Title: Ltn1 (E3 ubiquitin-protein ligase listerin), Rattus norvegicus

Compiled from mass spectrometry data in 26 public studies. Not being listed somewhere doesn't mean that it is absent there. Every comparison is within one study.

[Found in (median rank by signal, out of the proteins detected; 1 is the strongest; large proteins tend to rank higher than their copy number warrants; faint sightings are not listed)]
RCS cells	no. 890 of 3400 (1 study)
primitive heart tube	no. 1600 of 7100 (1 study)
heart primordium	no. 1600 of 7200 (1 study)
neurointermediate lobe of pituitary	no. 1700 of 7400 (2 studies, 1100 to 2400)
liver	no. 1300 of 3800 (4 studies, 810 to 3200)
frontal cortex	no. 2000 of 6700 (1 study)
cardiac fibroblasts	no. 1500 of 2800 (1 study)
oligodendrocyte precursor cells	no. 1700 of 3400 (1 study)
cardiomyocytes	no. 1600 of 3000 (1 study)
INS-1E cells	no. 3000 of 10000 (1 study)
astrocytes	no. 1800 of 3700 (1 study)
cultured neuronal cells	no. 2900 of 6300 (1 study)
INS-1 cells	no. 2700 of 5000 (1 study)
heart	no. 3200 of 6700 (1 study)
PC12 cells	no. 2400 of 3700 (2 studies, 2300 to 2600)
submandibular gland	no. 2800 of 4700 (1 study)
hippocampus	no. 4000 of 8500 (2 studies, 3700 to 4400)
NR8383 cells	no. 3600 of 6000 (1 study)
bone marrow mesenchymal stromal cells	no. 4100 of 7300 (1 study)
kidney	no. 4200 of 7600 (2 studies, 4100 to 4400)

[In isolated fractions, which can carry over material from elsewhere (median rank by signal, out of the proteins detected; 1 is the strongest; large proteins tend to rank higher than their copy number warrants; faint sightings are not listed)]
L6 myoblasts, membranes	no. 1100 of 6200 (1 study)
INS-1E cells, cytoplasm	no. 1900 of 6800 (1 study)
INS-1E cells, membranes	no. 2600 of 9300 (1 study)

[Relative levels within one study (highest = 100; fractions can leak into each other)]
fractions of INS-1E cells: cytoplasm 100, membranes 58, whole 53, nucleus 38

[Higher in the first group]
rat INS-1E insulinoma cells; thapsigargin 200 nM (24 h) vs untreated: 1.9x (n=2)

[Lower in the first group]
membrane-enriched fraction of rat L6 myoblast cell line differentiated into myotubes; 3 days of differentiation vs undifferentiated myoblasts: 1.3x (n=3)
membrane-enriched fraction of rat L6 myoblast cell line differentiated into myotubes; 7-day myotubes vs undifferentiated myoblasts: 1.5x (n=3)